Title: uqcrh, Cytochrome b-c1 complex subunit 6, Danio rerio

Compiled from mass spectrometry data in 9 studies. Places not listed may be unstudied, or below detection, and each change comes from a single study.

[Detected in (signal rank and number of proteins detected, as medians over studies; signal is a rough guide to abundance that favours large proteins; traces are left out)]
- heart; no. 110 of 1200 (1 study)
- heart atrium; no. 130 of 830 (1 study)
- ventricle; no. 420 of 5000 (1 study)
- medulla oblongata; no. 140 of 580 (1 study)
- tectum and habenula; no. 170 of 720 (1 study)
- endothelial cells; no. 340 of 2000 (1 study)
- telencephalon; no. 210 of 700 (1 study)
- atrium; no. 690 of 5300 (1 study)
- sperm; no. 1000 of 4700 (1 study)
- larval trunk; no. 1300 of 6800 (1 study)
- larva; no. 910 of 1300 (1 study)
- PAC2 cells; no. 2100 of 6400 (1 study)

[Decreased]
- day 28 (late stationary phase) vs day 4 (early exponential phase), in zebrafish PAC2 embryonic cell line cultured cells: 12× (n=3)
- day 18 (early stationary phase) vs day 7 (mid-exponential phase), in zebrafish PAC2 embryonic cell line cultured cells: 5× (n=3)